## Proteins of resected human oral squamous cell carcinoma tumour tissue (rows 1–424 of 1696)

Primary tumours were surgically removed from patients with oral squamous cell carcinoma, a cancer of the stratified squamous lining of the mouth; some patients had lymph node metastasis and some did not. Tissue proteins were digested with trypsin, labelled with isobaric TMT tags and analysed by mass spectrometry. The same samples were also used for N-glycopeptide enrichment, but this page covers the general protein content, with all patients considered together.

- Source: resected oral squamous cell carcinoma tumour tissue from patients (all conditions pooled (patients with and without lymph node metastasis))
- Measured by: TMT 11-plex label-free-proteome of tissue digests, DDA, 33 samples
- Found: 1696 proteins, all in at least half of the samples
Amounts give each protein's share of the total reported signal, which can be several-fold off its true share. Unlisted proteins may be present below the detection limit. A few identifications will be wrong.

| rank | gene | protein name | share (ppm) |
| --- | --- | --- | --- |
| 1 | KRT14 | Keratin, type I cytoskeletal 14 | 23000 |
| 2 | KRT5 | Keratin, type II cytoskeletal 5 | 22000 |
| 3 | ALB | Albumin | 21000 |
| 4 | ACTB | Actin, cytoplasmic 1 | 19000 |
| 5 | KRT6B | Keratin, type II cytoskeletal 6B | 19000 |
| 6 | FLNA | Filamin-A | 11000 |
| 7 | COL6A3 | Collagen alpha-3(VI) chain | 11000 |
| 8 | VIM | Vimentin | 9200 |
| 9 | HBB | Hemoglobin subunit beta | 8600 |
| 10 | ENO1 | Alpha-enolase | 8400 |
| 11 | PKM | Pyruvate kinase PKM | 7800 |
| 12 | KRT17 | Keratin, type I cytoskeletal 17 | 7500 |
| 13 | H4C1 | Histone H4 | 7300 |
| 14 | PLEC | Plectin | 7200 |
| 15 | GAPDH | Glyceraldehyde-3-phosphate dehydrogenase | 7000 |
| 16 | KRT16 | Keratin, type I cytoskeletal 16 | 6700 |
| 17 | IGHG1 | Immunoglobulin heavy constant gamma 1 | 6700 |
| 18 | SFN | 14-3-3 protein sigma | 6500 |
| 19 | HSPA8 | Heat shock cognate 71 kDa protein | 6500 |
| 20 | EEF1A1P5/EEF1A1 | Putative elongation factor 1-alpha-like 3 | 6300 |
| 21 | HSPB1 | Heat shock protein beta-1 | 6200 |
| 22 | HSP90AB1 | Heat shock protein HSP 90-beta | 6100 |
| 23 | TUBB | Tubulin beta chain | 6000 |
| 24 | ALDOA | Fructose-bisphosphate aldolase A | 5900 |
| 25 | TUBA1B | Tubulin alpha-1B chain | 5500 |
| 26 | AHNAK | Neuroblast differentiation-associated protein AHNAK | 5500 |
| 27 | YWHAZ | 14-3-3 protein zeta/delta | 5400 |
| 28 | FN1 | Fibronectin | 5100 |
| 29 | H1-3 | Histone H1.3 | 4700 |
| 30 | TMSB4X | Thymosin beta-4 | 4400 |
| 31 | ANXA2/ANXA2P2 | Annexin A2 | 4300 |
| 32 | FBN1 | Fibrillin-1 | 4300 |
| 33 | DSP | Desmoplakin | 4300 |
| 34 | ANXA1 | Annexin A1 | 4200 |
| 35 | PGK1 | Phosphoglycerate kinase 1 | 4100 |
| 36 | HSPA5 | Endoplasmic reticulum chaperone BiP | 4000 |
| 37 | HBA1 | Hemoglobin subunit alpha | 4000 |
| 38 | MYH9 | Myosin-9 | 4000 |
| 39 | FABP5 | Fatty acid-binding protein 5 | 4000 |
| 40 | IGKC | Immunoglobulin kappa constant | 3900 |
| 41 | H2AC25/H2AC4 | Histone H2A type 3 | 3900 |
| 42 | UBA52/RPS27A/UBB/… | Ubiquitin-ribosomal protein eL40 fusion protein | 3900 |
| 43 | TNC | Tenascin | 3800 |
| 44 | HP/HPR | Haptoglobin | 3800 |
| 45 | ACTN4 | Alpha-actinin-4 | 3800 |
| 46 | VCL | Vinculin | 3700 |
| 47 | LMNA | Prelamin-A/C | 3700 |
| 48 | COL1A1 | Collagen alpha-1(I) chain | 3700 |
| 49 | PRDX1 | Peroxiredoxin-1 | 3600 |
| 50 | IGHA1 | Immunoglobulin heavy constant alpha 1 | 3600 |
| 51 | FGA | Fibrinogen alpha chain | 3500 |
| 52 | CFL1 | Cofilin-1 | 3500 |
| 53 | ATP5F1A | ATP synthase F(1) complex subunit alpha, mitochondrial | 3400 |
| 54 | ATP5F1B | ATP synthase F(1) complex subunit beta, mitochondrial | 3300 |
| 55 | KRT1 | Keratin, type II cytoskeletal 1 | 3300 |
| 56 | PDIA3 | Protein disulfide-isomerase A3 | 3300 |
| 57 | EEF2 | Elongation factor 2 | 3200 |
| 58 | HNRNPK | Heterogeneous nuclear ribonucleoprotein K | 3100 |
| 59 | TPI1 | Triosephosphate isomerase | 3000 |
| 60 | TLN1 | Talin-1 | 2900 |
| 61 | RRBP1 | Ribosome-binding protein 1 | 2900 |
| 62 | P4HB | Protein disulfide-isomerase | 2900 |
| 63 | KRT13 | Keratin, type I cytoskeletal 13 | 2900 |
| 64 | PTMA | Prothymosin alpha | 2900 |
| 65 | C3 | Complement C3 | 2900 |
| 66 | COL1A2 | Collagen alpha-2(I) chain | 2900 |
| 67 | PFN1 | Profilin-1 | 2900 |
| 68 | FGB | Fibrinogen beta chain | 2800 |
| 69 | KRT6A | Keratin, type II cytoskeletal 6A | 2800 |
| 70 | COL12A1 | Collagen alpha-1(XII) chain | 2700 |
| 71 | HSP90B1 | Endoplasmin | 2700 |
| 72 | H2BC12/H2BC12L | Histone H2B type 1-K | 2700 |
| 73 | TF | Serotransferrin | 2700 |
| 74 | SERPINA1 | Alpha-1-antitrypsin | 2700 |
| 75 | MDH2 | Malate dehydrogenase, mitochondrial | 2700 |
| 76 | HSP90AA1 | Heat shock protein HSP 90-alpha | 2600 |
| 77 | H1-5 | Histone H1.5 | 2500 |
| 78 | MAP4 | Microtubule-associated protein 4 | 2500 |
| 79 | FLNC | Filamin-C | 2500 |
| 80 | H3C15/H3-4/H3C1/… | Histone H3.2 | 2400 |
| 81 | TAGLN2 | Transgelin-2 | 2400 |
| 82 | IGLC3/IGLC2 | Immunoglobulin lambda constant 3 | 2400 |
| 83 | FGG | Fibrinogen gamma chain | 2400 |
| 84 | MSN | Moesin | 2300 |
| 85 | HNRNPU | Heterogeneous nuclear ribonucleoprotein U | 2300 |
| 86 | GSN | Gelsolin | 2300 |
| 87 | PPIA | Peptidyl-prolyl cis-trans isomerase A | 2300 |
| 88 | NPM1 | Nucleophosmin | 2200 |
| 89 | CALM3/CALM2/CALM1 | Calmodulin-3 | 2200 |
| 90 | VCP | Transitional endoplasmic reticulum ATPase | 2200 |
| 91 | IGHG4 | Immunoglobulin heavy constant gamma 4 | 2100 |
| 92 | DES | Desmin | 2100 |
| 93 | UBA1 | Ubiquitin-like modifier-activating enzyme 1 | 2100 |
| 94 | NCL | Nucleolin | 2100 |
| 95 | PCBP1 | Poly(rC)-binding protein 1 | 2100 |
| 96 | PKP1 | Plakophilin-1 | 2100 |
| 97 | LGALS1 | Galectin-1 | 2100 |
| 98 | HSPA1B/HSPA1A | Heat shock 70 kDa protein 1B | 2000 |
| 99 | LGALS7 | Galectin-7 | 2000 |
| 100 | LUM | Lumican | 2000 |
| 101 | GSTP1 | Glutathione S-transferase P | 2000 |
| 102 | CTSD | Cathepsin D | 2000 |
| 103 | TKT | Transketolase | 2000 |
| 104 | FLNB | Filamin-B | 1900 |
| 105 | TPM4 | Tropomyosin alpha-4 chain | 1900 |
| 106 | CLTC | Clathrin heavy chain 1 | 1900 |
| 107 | GPI | Glucose-6-phosphate isomerase | 1900 |
| 108 | HSPG2 | Basement membrane-specific heparan sulfate proteoglycan core protein | 1900 |
| 109 | TYMP | Thymidine phosphorylase | 1800 |
| 110 | SND1 | Staphylococcal nuclease domain-containing protein 1 | 1800 |
| 111 | TUBB4B | Tubulin beta-4B chain | 1800 |
| 112 | ACTA1 | Actin, alpha skeletal muscle | 1800 |
| 113 | KRT10 | Keratin, type I cytoskeletal 10 | 1800 |
| 114 | S100A9 | Protein S100-A9 | 1800 |
| 115 | LDHA | L-lactate dehydrogenase A chain | 1800 |
| 116 | TMSB10 | Thymosin beta-10 | 1800 |
| 117 | S100A8 | Protein S100-A8 | 1800 |
| 118 | FSCN1 | Fascin | 1800 |
| 119 | COL6A1 | Collagen alpha-1(VI) chain | 1700 |
| 120 | CALD1 | Caldesmon | 1700 |
| 121 | MYL6 | Myosin light polypeptide 6 | 1600 |
| 122 | RPS2 | Small ribosomal subunit protein uS5 | 1600 |
| 123 | IGHM | Immunoglobulin heavy constant mu | 1600 |
| 124 | DYNC1H1 | Cytoplasmic dynein 1 heavy chain 1 | 1600 |
| 125 | PARK7 | Parkinson disease protein 7 | 1600 |
| 126 | RPL4 | Large ribosomal subunit protein uL4 | 1600 |
| 127 | CCT8 | T-complex protein 1 subunit theta | 1600 |
| 128 | HNRNPA2B1 | Heterogeneous nuclear ribonucleoproteins A2/B1 | 1500 |
| 129 | RPS3 | Small ribosomal subunit protein uS3 | 1500 |
| 130 | SFPQ | Splicing factor, proline- and glutamine-rich | 1500 |
| 131 | JUP | Junction plakoglobin | 1500 |
| 132 | LCP1 | Plastin-2 | 1500 |
| 133 | CBR1 | Carbonyl reductase [NADPH] 1 | 1500 |
| 134 | YWHAE | 14-3-3 protein epsilon | 1500 |
| 135 | CAP1 | Adenylyl cyclase-associated protein 1 | 1500 |
| 136 | IGHG3 | Immunoglobulin heavy constant gamma 3 | 1500 |
| 137 | RPL13 | Large ribosomal subunit protein eL13 | 1500 |
| 138 | HNRNPH1 | Heterogeneous nuclear ribonucleoprotein H | 1400 |
| 139 | HSPE1 | 10 kDa heat shock protein, mitochondrial | 1400 |
| 140 | HNRNPR | Heterogeneous nuclear ribonucleoprotein R | 1400 |
| 141 | KRT19 | Keratin, type I cytoskeletal 19 | 1400 |
| 142 | LAP3 | Cytosol aminopeptidase | 1400 |
| 143 | GLUD1/GLUD2 | Glutamate dehydrogenase 1, mitochondrial | 1400 |
| 144 | PDIA4 | Protein disulfide-isomerase A4 | 1400 |
| 145 | PLS3 | Plastin-3 | 1400 |
| 146 | RPSA | Small ribosomal subunit protein uS2 | 1300 |
| 147 | COL6A2 | Collagen alpha-2(VI) chain | 1300 |
| 148 | HSPD1 | 60 kDa heat shock protein, mitochondrial | 1300 |
| 149 | H1-0 | Histone H1.0 | 1300 |
| 150 | A2M | Alpha-2-macroglobulin | 1300 |
| 151 | HNRNPM | Heterogeneous nuclear ribonucleoprotein M | 1300 |
| 152 | KRT4 | Keratin, type II cytoskeletal 4 | 1300 |
| 153 | PRKDC | DNA-dependent protein kinase catalytic subunit | 1300 |
| 154 | TAGLN | Transgelin | 1300 |
| 155 | H1-4 | Histone H1.4 | 1300 |
| 156 | CALML3 | Calmodulin-like protein 3 | 1300 |
| 157 | MPO | Myeloperoxidase | 1300 |
| 158 | CORO1A | Coronin-1A | 1300 |
| 159 | ATP1A1 | Sodium/potassium-transporting ATPase subunit alpha-1 | 1300 |
| 160 | ACTN1 | Alpha-actinin-1 | 1300 |
| 161 | DDX17 | Probable ATP-dependent RNA helicase DDX17 | 1200 |
| 162 | ACTN2 | Alpha-actinin-2 | 1200 |
| 163 | RAN | GTP-binding nuclear protein Ran | 1200 |
| 164 | CAPG | Macrophage-capping protein | 1200 |
| 165 | YWHAG | 14-3-3 protein gamma | 1200 |
| 166 | HNRNPC | Heterogeneous nuclear ribonucleoproteins C1/C2 | 1200 |
| 167 | CLIC1 | Chloride intracellular channel protein 1 | 1200 |
| 168 | COL14A1 | Collagen alpha-1(XIV) chain | 1200 |
| 169 | LTF | Lactotransferrin | 1200 |
| 170 | PTBP1 | Polypyrimidine tract-binding protein 1 | 1200 |
| 171 | CKAP4 | Cytoskeleton-associated protein 4 | 1200 |
| 172 | CTTN | Src substrate cortactin | 1200 |
| 173 | TRIM28 | Transcription intermediary factor 1-beta | 1200 |
| 174 | MYH7/MYH6 | Myosin-7 | 1200 |
| 175 | PGAM1 | Phosphoglycerate mutase 1 | 1100 |
| 176 | PEBP1 | Phosphatidylethanolamine-binding protein 1 | 1100 |
| 177 | CTSB | Cathepsin B | 1100 |
| 178 | SEPTIN9 | Septin-9 | 1100 |
| 179 | RAB11A/RAB11B | Ras-related protein Rab-11A | 1100 |
| 180 | POSTN | Periostin | 1100 |
| 181 | MDH1 | Malate dehydrogenase, cytoplasmic | 1100 |
| 182 | HSPA9 | Stress-70 protein, mitochondrial | 1100 |
| 183 | EIF4A1 | Eukaryotic initiation factor 4A-I | 1100 |
| 184 | RPS19 | Small ribosomal subunit protein eS19 | 1100 |
| 185 | RPS3A | Small ribosomal subunit protein eS1 | 1100 |
| 186 | PHB1 | Prohibitin 1 | 1100 |
| 187 | WDR1 | WD repeat-containing protein 1 | 1100 |
| 188 | PGD | 6-phosphogluconate dehydrogenase, decarboxylating | 1100 |
| 189 | ANXA6 | Annexin A6 | 1100 |
| 190 | PRDX6 | Peroxiredoxin-6 | 1100 |
| 191 | RPS4X | Small ribosomal subunit protein eS4, X isoform | 1100 |
| 192 | HNRNPD | Heterogeneous nuclear ribonucleoprotein D0 | 1100 |
| 193 | RPL3 | Large ribosomal subunit protein uL3 | 1100 |
| 194 | RPLP2 | Large ribosomal subunit protein P2 | 1000 |
| 195 | EEF1G | Elongation factor 1-gamma | 1000 |
| 196 | IDH1 | Isocitrate dehydrogenase [NADP] cytoplasmic | 1000 |
| 197 | TALDO1 | Transaldolase | 1000 |
| 198 | LDHB | L-lactate dehydrogenase B chain | 1000 |
| 199 | KRT9 | Keratin, type I cytoskeletal 9 | 1000 |
| 200 | MYH2 | Myosin-2 | 1000 |
| 201 | MYL1 | Myosin light chain 1/3, skeletal muscle isoform | 990 |
| 202 | MACROH2A1 | Core histone macro-H2A.1 | 990 |
| 203 | RPL23 | Large ribosomal subunit protein uL14 | 990 |
| 204 | TXN | Thioredoxin | 990 |
| 205 | RPL7A | Large ribosomal subunit protein eL8 | 990 |
| 206 | DCN | Decorin | 980 |
| 207 | SPRR1B | Cornifin-B | 980 |
| 208 | HNRNPF | Heterogeneous nuclear ribonucleoprotein F | 980 |
| 209 | EIF5A/EIF5AL1 | Eukaryotic translation initiation factor 5A-1 | 980 |
| 210 | CCT2 | T-complex protein 1 subunit beta | 970 |
| 211 | DARS1 | Aspartate--tRNA ligase, cytoplasmic | 960 |
| 212 | ALDH9A1 | 4-trimethylaminobutyraldehyde dehydrogenase | 960 |
| 213 | RAB1A | Ras-related protein Rab-1A | 960 |
| 214 | RNH1 | Ribonuclease inhibitor | 950 |
| 215 | DLD | Dihydrolipoyl dehydrogenase, mitochondrial | 950 |
| 216 | IGLL5/IGLC1 | Immunoglobulin lambda-like polypeptide 5 | 950 |
| 217 | SYNCRIP | Heterogeneous nuclear ribonucleoprotein Q | 940 |
| 218 | PA2G4 | Proliferation-associated protein 2G4 | 940 |
| 219 | ACTR3 | Actin-related protein 3 | 940 |
| 220 | RPS18 | Small ribosomal subunit protein uS13 | 940 |
| 221 | HP1BP3 | Heterochromatin protein 1-binding protein 3 | 940 |
| 222 | PLIN3 | Perilipin-3 | 930 |
| 223 | FUBP1 | Far upstream element-binding protein 1 | 930 |
| 224 | LASP1 | LIM and SH3 domain protein 1 | 930 |
| 225 | RPN1 | Dolichyl-diphosphooligosaccharide--protein glycosyltransferase subunit 1 | 930 |
| 226 | PRDX2 | Peroxiredoxin-2 | 920 |
| 227 | CD44 | CD44 antigen | 920 |
| 228 | MTDH | Protein LYRIC | 920 |
| 229 | SERBP1 | SERPINE1 mRNA-binding protein 1 | 920 |
| 230 | PML | Protein PML | 900 |
| 231 | STAT1 | Signal transducer and activator of transcription 1-alpha/beta | 880 |
| 232 | PPIB | Peptidyl-prolyl cis-trans isomerase B | 880 |
| 233 | EZR | Ezrin | 880 |
| 234 | PARP1 | Poly [ADP-ribose] polymerase 1 | 870 |
| 235 | CSTB | Cystatin-B | 870 |
| 236 | RPL17 | Large ribosomal subunit protein uL22 | 860 |
| 237 | NDRG1 | Protein NDRG1 | 860 |
| 238 | BGN | Biglycan | 860 |
| 239 | CCT4 | T-complex protein 1 subunit delta | 860 |
| 240 | RPL6 | Large ribosomal subunit protein eL6 | 860 |
| 241 | ATP5PO | ATP synthase peripheral stalk subunit OSCP, mitochondrial | 860 |
| 242 | PDIA6 | Protein disulfide-isomerase A6 | 850 |
| 243 | NAMPT | Nicotinamide phosphoribosyltransferase | 850 |
| 244 | DSG3 | Desmoglein-3 | 840 |
| 245 | PHB2 | Prohibitin-2 | 840 |
| 246 | APOA1 | Apolipoprotein A-I | 840 |
| 247 | PHPT1 | 14 kDa phosphohistidine phosphatase | 840 |
| 248 | KHDRBS1 | KH domain-containing, RNA-binding, signal transduction-associated protein 1 | 840 |
| 249 | RPL11 | Large ribosomal subunit protein uL5 | 840 |
| 250 | F13A1 | Coagulation factor XIII A chain | 840 |
| 251 | VDAC1 | Non-selective voltage-gated ion channel VDAC1 | 830 |
| 252 | C4A | Complement C4-A | 830 |
| 253 | XRCC6 | X-ray repair cross-complementing protein 6 | 830 |
| 254 | LAMB3 | Laminin subunit beta-3 | 830 |
| 255 | KRT8 | Keratin, type II cytoskeletal 8 | 830 |
| 256 | HDLBP | Vigilin | 830 |
| 257 | AHNAK2 | Protein AHNAK2 | 830 |
| 258 | HNRNPA1 | Heterogeneous nuclear ribonucleoprotein A1 | 820 |
| 259 | NHERF1 | Na(+)/H(+) exchange regulatory cofactor NHE-RF1 | 820 |
| 260 | AARS1 | Alanine--tRNA ligase, cytoplasmic | 820 |
| 261 | RPS7 | Small ribosomal subunit protein eS7 | 820 |
| 262 | BASP1 | Brain acid soluble protein 1 | 810 |
| 263 | PSMA1 | Proteasome subunit alpha type-1 | 810 |
| 264 | LMNB2 | Lamin-B2 | 810 |
| 265 | CNDP2 | Cytosolic non-specific dipeptidase | 810 |
| 266 | HBD | Hemoglobin subunit delta | 810 |
| 267 | SPRR3 | Small proline-rich protein 3 | 800 |
| 268 | CALR | Calreticulin | 800 |
| 269 | MARCKS | Myristoylated alanine-rich C-kinase substrate | 790 |
| 270 | RPLP0/RPLP0P6 | Large ribosomal subunit protein uL10 | 790 |
| 271 | CAST | Calpastatin | 790 |
| 272 | RPL18A | Large ribosomal subunit protein eL20 | 780 |
| 273 | ANXA5 | Annexin A5 | 780 |
| 274 | ATP2A2 | Sarcoplasmic/endoplasmic reticulum calcium ATPase 2 | 780 |
| 275 | ITGB4 | Integrin beta-4 | 780 |
| 276 | MYL3 | Myosin light chain 3 | 780 |
| 277 | KRT2 | Keratin, type II cytoskeletal 2 epidermal | 770 |
| 278 | FBLN1 | Fibulin-1 | 770 |
| 279 | RPL13A | Large ribosomal subunit protein uL13 | 770 |
| 280 | SRI | Sorcin | 770 |
| 281 | RAC1/RAC3 | Ras-related C3 botulinum toxin substrate 1 | 760 |
| 282 | TRIM29 | Tripartite motif-containing protein 29 | 760 |
| 283 | TCP1 | T-complex protein 1 subunit alpha | 760 |
| 284 | DLST | Dihydrolipoyllysine-residue succinyltransferase component of 2-oxoglutarate dehydrogenase complex, mitochondrial | 760 |
| 285 | MX1 | Interferon-induced GTP-binding protein Mx1 | 760 |
| 286 | PTMS | Parathymosin | 760 |
| 287 | SERPINB5 | Serpin B5 | 750 |
| 288 | RPL24 | Large ribosomal subunit protein eL24 | 750 |
| 289 | NONO | Non-POU domain-containing octamer-binding protein | 750 |
| 290 | ALDOC | Fructose-bisphosphate aldolase C | 750 |
| 291 | RPL12 | Large ribosomal subunit protein uL11 | 740 |
| 292 | SPTBN1 | Spectrin beta chain, non-erythrocytic 1 | 740 |
| 293 | RBMX | RNA-binding motif protein, X chromosome | 740 |
| 294 | RPS9 | Small ribosomal subunit protein uS4 | 740 |
| 295 | SAMHD1 | Deoxynucleoside triphosphate triphosphohydrolase SAMHD1 | 740 |
| 296 | ZYX | Zyxin | 740 |
| 297 | TGFBI | Transforming growth factor-beta-induced protein ig-h3 | 740 |
| 298 | SERPINA3 | Alpha-1-antichymotrypsin | 730 |
| 299 | MB | Myoglobin | 730 |
| 300 | RPL23A | Large ribosomal subunit protein uL23 | 730 |
| 301 | COL3A1 | Collagen alpha-1(III) chain | 730 |
| 302 | LGALS3BP | Galectin-3-binding protein | 720 |
| 303 | EEF1D | Elongation factor 1-delta | 720 |
| 304 | PSMA5 | Proteasome subunit alpha type-5 | 720 |
| 305 | APEX1 | DNA repair nuclease/redox regulator APEX1 | 720 |
| 306 | ZNF185 | Zinc finger protein 185 | 720 |
| 307 | IQGAP1 | Ras GTPase-activating-like protein IQGAP1 | 720 |
| 308 | DBNL | Drebrin-like protein | 720 |
| 309 | GDI2 | Rab GDP dissociation inhibitor beta | 710 |
| 310 | CSTA | Cystatin-A | 710 |
| 311 | UGP2 | UTP--glucose-1-phosphate uridylyltransferase | 710 |
| 312 | PSME1 | Proteasome activator complex subunit 1 | 710 |
| 313 | WARS1 | Tryptophan--tRNA ligase, cytoplasmic | 710 |
| 314 | COTL1 | Coactosin-like protein | 700 |
| 315 | RTN4 | Reticulon-4 | 700 |
| 316 | HK1 | Hexokinase-1 | 700 |
| 317 | PALLD | Palladin | 700 |
| 318 | H1-2 | Histone H1.2 | 700 |
| 319 | SERPINB1 | Leukocyte elastase inhibitor | 700 |
| 320 | HADHB | Trifunctional enzyme subunit beta, mitochondrial | 690 |
| 321 | HDGF | Hepatoma-derived growth factor | 690 |
| 322 | RPS8 | Small ribosomal subunit protein eS8 | 690 |
| 323 | TUFM | Elongation factor Tu, mitochondrial | 690 |
| 324 | CNN2 | Calponin-2 | 680 |
| 325 | CKM | Creatine kinase M-type | 680 |
| 326 | TFRC | Transferrin receptor protein 1 | 670 |
| 327 | HADHA | Trifunctional enzyme subunit alpha, mitochondrial | 660 |
| 328 | HNRNPL | Heterogeneous nuclear ribonucleoprotein L | 660 |
| 329 | RPS6 | Small ribosomal subunit protein eS6 | 660 |
| 330 | ARCN1 | Coatomer subunit delta | 660 |
| 331 | CAPZA1 | F-actin-capping protein subunit alpha-1 | 650 |
| 332 | HSPA4 | Heat shock 70 kDa protein 4 | 650 |
| 333 | CAPN1 | Calpain-1 catalytic subunit | 650 |
| 334 | RPL7 | Large ribosomal subunit protein uL30 | 650 |
| 335 | RPS5 | Small ribosomal subunit protein uS7 | 640 |
| 336 | VTN | Vitronectin | 640 |
| 337 | FASN | Fatty acid synthase | 640 |
| 338 | LAD1 | Ladinin-1 | 640 |
| 339 | NME2/NME2P1 | Nucleoside diphosphate kinase B | 640 |
| 340 | DPYSL3 | Dihydropyrimidinase-related protein 3 | 640 |
| 341 | ITGB1 | Integrin beta-1 | 640 |
| 342 | PRKCSH | Glucosidase 2 subunit beta | 640 |
| 343 | PSAP | Prosaposin | 630 |
| 344 | S100A6 | Protein S100-A6 | 630 |
| 345 | PYGL | Glycogen phosphorylase, liver form | 630 |
| 346 | RBM14 | RNA-binding protein 14 | 630 |
| 347 | EIF4H | Eukaryotic translation initiation factor 4H | 630 |
| 348 | HMGA1 | High mobility group protein HMG-I/HMG-Y | 630 |
| 349 | UBE2N/UBE2NL | Ubiquitin-conjugating enzyme E2 N | 630 |
| 350 | RPS25 | Small ribosomal subunit protein eS25 | 630 |
| 351 | G3BP1 | Ras GTPase-activating protein-binding protein 1 | 630 |
| 352 | LIMA1 | LIM domain and actin-binding protein 1 | 620 |
| 353 | KRT15 | Keratin, type I cytoskeletal 15 | 620 |
| 354 | HSPA2 | Heat shock-related 70 kDa protein 2 | 620 |
| 355 | RPL22 | Large ribosomal subunit protein eL22 | 620 |
| 356 | CA1 | Carbonic anhydrase 1 | 620 |
| 357 | DPYSL2 | Dihydropyrimidinase-related protein 2 | 610 |
| 358 | VDAC2 | Non-selective voltage-gated ion channel VDAC2 | 610 |
| 359 | ACADVL | Very long-chain specific acyl-CoA dehydrogenase, mitochondrial | 610 |
| 360 | ATIC | Bifunctional purine biosynthesis protein ATIC | 610 |
| 361 | PGLS | 6-phosphogluconolactonase | 610 |
| 362 | MT2A/MT1G/MT1M/… | Metallothionein-2 | 610 |
| 363 | HNRNPA3 | Heterogeneous nuclear ribonucleoprotein A3 | 600 |
| 364 | PABPC1 | Polyadenylate-binding protein 1 | 600 |
| 365 | RALY | RNA-binding protein Raly | 600 |
| 366 | XRCC5 | X-ray repair cross-complementing protein 5 | 600 |
| 367 | ALDH7A1 | Alpha-aminoadipic semialdehyde dehydrogenase | 600 |
| 368 | SUB1 | Activated RNA polymerase II transcriptional coactivator p15 | 600 |
| 369 | RPS14 | Small ribosomal subunit protein uS11 | 590 |
| 370 | LAMC1 | Laminin subunit gamma-1 | 590 |
| 371 | RPL8 | Large ribosomal subunit protein uL2 | 590 |
| 372 | LAMC2 | Laminin subunit gamma-2 | 590 |
| 373 | ACOT1/ACOT2 | Acyl-coenzyme A thioesterase 1 | 590 |
| 374 | GTF2I | General transcription factor II-I | 590 |
| 375 | RPL34 | Large ribosomal subunit protein eL34 | 590 |
| 376 | MYOF | Myoferlin | 590 |
| 377 | STIP1 | Stress-induced-phosphoprotein 1 | 580 |
| 378 | AKR1C1 | Aldo-keto reductase family 1 member C1 | 580 |
| 379 | EPRS1 | Bifunctional glutamate/proline--tRNA ligase | 580 |
| 380 | NUMA1 | Nuclear mitotic apparatus protein 1 | 580 |
| 381 | MVP | Major vault protein | 580 |
| 382 | SERPINF1 | Pigment epithelium-derived factor | 570 |
| 383 | GANAB | Neutral alpha-glucosidase AB | 570 |
| 384 | PDLIM1 | PDZ and LIM domain protein 1 | 570 |
| 385 | RPS28 | Small ribosomal subunit protein eS28 | 570 |
| 386 | MTHFD1 | C-1-tetrahydrofolate synthase, cytoplasmic | 570 |
| 387 | RPL28 | Large ribosomal subunit protein eL28 | 560 |
| 388 | CKMT1A | Creatine kinase U-type, mitochondrial | 550 |
| 389 | CCT7 | T-complex protein 1 subunit eta | 550 |
| 390 | RPS12 | Small ribosomal subunit protein eS12 | 550 |
| 391 | S100A2 | Protein S100-A2 | 550 |
| 392 | EIF4G1 | Eukaryotic translation initiation factor 4 gamma 1 | 550 |
| 393 | S100A4 | Protein S100-A4 | 550 |
| 394 | SOD2 | Superoxide dismutase [Mn], mitochondrial | 550 |
| 395 | RPL30 | Large ribosomal subunit protein eL30 | 550 |
| 396 | GLOD4 | Glyoxalase domain-containing protein 4 | 550 |
| 397 | CLU | Clusterin | 540 |
| 398 | DEFA3/DEFA1 | Neutrophil defensin 3 | 540 |
| 399 | VARS1 | Valine--tRNA ligase | 540 |
| 400 | ILF3 | Interleukin enhancer-binding factor 3 | 540 |
| 401 | PSMD2 | 26S proteasome non-ATPase regulatory subunit 2 | 540 |
| 402 | FH | Fumarate hydratase, mitochondrial | 540 |
| 403 | SRSF2 | Serine/arginine-rich splicing factor 2 | 540 |
| 404 | RPLP1 | Large ribosomal subunit protein P1 | 540 |
| 405 | DHX9 | ATP-dependent RNA helicase A | 540 |
| 406 | RPS15A | Small ribosomal subunit protein uS8 | 530 |
| 407 | RACK1 | Small ribosomal subunit protein RACK1 | 530 |
| 408 | KPNB1 | Importin subunit beta-1 | 530 |
| 409 | HMGN4 | High mobility group nucleosome-binding domain-containing protein 4 | 530 |
| 410 | CCAR2 | Cell cycle and apoptosis regulator protein 2 | 530 |
| 411 | RAD23B | UV excision repair protein RAD23 homolog B | 530 |
| 412 | PYGB | Glycogen phosphorylase, brain form | 530 |
| 413 | TTN | Titin | 530 |
| 414 | ACLY | ATP-citrate synthase | 530 |
| 415 | HLA-B | HLA class I histocompatibility antigen, B alpha chain | 520 |
| 416 | HLA-A/HLA-H | HLA class I histocompatibility antigen, A alpha chain | 520 |
| 417 | DNAAF1 | Dynein axonemal assembly factor 1 | 520 |
| 418 | CTNNA1 | Catenin alpha-1 | 520 |
| 419 | KRT18 | Keratin, type I cytoskeletal 18 | 520 |
| 420 | SLC25A5 | ADP/ATP translocase 2 | 520 |
| 421 | GC | Vitamin D-binding protein | 520 |
| 422 | PSMA3 | Proteasome subunit alpha type-3 | 520 |
| 423 | HNRNPA0 | Heterogeneous nuclear ribonucleoprotein A0 | 520 |
| 424 | SLC25A11 | Mitochondrial 2-oxoglutarate/malate carrier protein | 520 |

Keratins typical of stratified squamous epithelium (KRT5, KRT14, KRT6B, KRT16, KRT17) are among the most abundant proteins, and 14-3-3 sigma (SFN) is also prominent, which fits a squamous carcinoma. Stromal extracellular matrix proteins such as collagen VI, fibronectin, tenascin and fibrillin-1 are also prominent, reflecting the tumour stroma. Albumin, haemoglobin, immunoglobulins, haptoglobin and fibrinogen come from blood and plasma retained in the resected tissue. The 33 samples came from 31 patients, so a few patients contributed more than one sample.